# FAT1, Uncharacterized protein, Gallus gallus

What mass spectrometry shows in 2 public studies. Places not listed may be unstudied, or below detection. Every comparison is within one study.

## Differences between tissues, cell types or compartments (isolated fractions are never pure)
* migrasomes (collagen) vs cell body — Gallus gallus embryo cells — 2.1× higher (n=3)
* migrasomes (trypsin) vs cell body — Gallus gallus embryo cells — 1.9× higher (n=2)

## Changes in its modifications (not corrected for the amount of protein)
* S4475 phosphorylation (F1NWW5): 4 h incubation at 37.8 °C vs diapause — chicken embryos (blastoderm) — 1.3× lower (n=3)